# Equus caballus ACE, Angiotensin-converting enzyme

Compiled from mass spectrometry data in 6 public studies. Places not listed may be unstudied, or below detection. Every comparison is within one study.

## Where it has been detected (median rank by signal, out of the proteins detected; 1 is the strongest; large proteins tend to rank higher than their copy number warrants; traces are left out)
* seminal plasma	no. 26 of 550 (1 study)
* sperm	no. 120 of 180 (1 study)
* right atrium	no. 1500 of 3900 (2 studies, 1400 to 1600)
* left atrium	no. 2000 of 3100 (3 studies, 1100 to 2800)
* right ventricle	no. 2600 of 4600 (1 study)

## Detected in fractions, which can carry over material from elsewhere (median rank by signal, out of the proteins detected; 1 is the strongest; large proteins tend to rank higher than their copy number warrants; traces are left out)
* blood plasma, depleted of abundant proteins	no. 130 of 930 (1 study)